Title: Saccharomyces cerevisiae SEC17 – Alpha-soluble NSF attachment protein

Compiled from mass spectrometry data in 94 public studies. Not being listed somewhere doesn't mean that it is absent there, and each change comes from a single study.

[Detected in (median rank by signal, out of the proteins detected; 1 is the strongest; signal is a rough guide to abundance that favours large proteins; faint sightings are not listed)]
- colonies | no. 540 of 2500 (1 study)
- meiotic cells | no. 620 of 2600 (1 study)
- cultured cells | no. 730 of 3000 (84 studies, middle half 560 to 880)

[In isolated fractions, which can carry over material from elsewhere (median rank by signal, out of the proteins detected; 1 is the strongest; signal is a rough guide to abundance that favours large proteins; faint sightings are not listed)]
- cultured cells, 12,000 g pellet | no. 220 of 3600 (1 study)
- cultured cells, vacuoles | no. 170 of 2000 (2 studies, 84 to 250)
- cultured cells, 24,000 g pellet | no. 240 of 3400 (1 study)
- cultured cells, 6,000 g pellet | no. 290 of 4000 (1 study)
- cultured cells, insoluble fraction | no. 350 of 3000 (2 studies, 280 to 420)
- cultured cells, mitochondria | no. 410 of 2900 (4 studies, 390 to 660)
- cultured cells, 1,000 g pellet | no. 550 of 3900 (1 study)
- cultured cells, 3,000 g pellet | no. 560 of 3900 (1 study)
- cultured cells, 78,000 g pellet | no. 520 of 2800 (1 study)
- cultured cells, nucleus | no. 580 of 3300 (1 study)
- cultured cells, vacuolar membrane | no. 590 of 2600 (1 study)
- cultured cells, carbonate-washed membranes | no. 690 of 2900 (1 study)
- cultured cells, crude membranes | no. 800 of 3500 (1 study)
- cultured cells, soluble fraction | no. 760 of 2700 (1 study)

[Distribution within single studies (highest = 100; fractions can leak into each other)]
- fractions of cultured cells: carbonate-washed membranes 100, crude membranes 82, ER membranes, Rtn1 immunoisolation 62, whole 38
- fractions of cultured cells: 12,000 g pellet 100, 6,000 g pellet 86, 24,000 g pellet 82, 3,000 g pellet 53, down to cytosol 1

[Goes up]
- tunicamycin (4 h) vs untreated — wild-type Saccharomyces cerevisiae cells grown in SCD medium — 1.8x (n=4)
- nitrogen limitation (C/N 50) vs carbon limitation — Saccharomyces cerevisiae chemostat cultures at dilution rate 0.2 per hour — 1.6x (n=2)
- 37 °C for 60 min vs 25 °C, Hsf1-depleted Msn2/4-deleted cells — Saccharomyces cerevisiae cells — 2.3x (n=3)
- Hsf1 depletion with Msn2/Msn4 deletion vs wild type, at 37 °C for 60 min — Saccharomyces cerevisiae cells — 2.2x (n=2)
- 8 mM DTT (2 h) vs untreated — whole-cell homogenate of Saccharomyces cerevisiae (strain SSY122) cells grown in SCD medium — 1.6x (n=3)
- 2 ug/ml tunicamycin (3 h) vs untreated — whole-cell homogenate of Saccharomyces cerevisiae (strain SSY122) cells grown in SCD medium — 1.9x (n=3)
- ethanol vs glucose as carbon source, wild type — Saccharomyces cerevisiae cells — 1.6x (n=4)

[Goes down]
- 42 °C for 30 min vs 25 °C, Hsf1-depleted Msn2/4-deleted cells — Saccharomyces cerevisiae anchor-away strain cells — 1.8x (n=3)
- spe1 deletion vs wild type, both under 6 h nitrogen starvation — Saccharomyces cerevisiae BY4741 yeast cells — 1.6x (n=4)
- desiccated and rehydrated soluble fraction vs total lysate — clarified lysate of Saccharomyces cerevisiae BY4742 cells from log-phase culture — 2.9x (n=3)